# pstS, Phosphate-binding protein PstS in Klebsiella pneumoniae

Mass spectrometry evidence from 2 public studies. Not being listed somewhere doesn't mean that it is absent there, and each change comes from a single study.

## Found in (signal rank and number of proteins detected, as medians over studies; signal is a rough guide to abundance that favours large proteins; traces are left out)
cultured cells  #650 of 1900 (2 studies, 540 to 760)

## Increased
PaDBS1R1-resistant Klebsiella pneumoniae grown in LB medium vs PaDBS1R1-sensitive Klebsiella pneumoniae grown in LB medium; resistant vs sensitive strain, both grown with 5.8 µmol/L PaDBS1R1: 1.9× (n=3)

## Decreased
PaDBS1R1-sensitive Klebsiella pneumoniae grown in LB medium; PaDBS1R1 (5.8 µmol/L) vs untreated, in sensitive strain: 2.4× (n=3)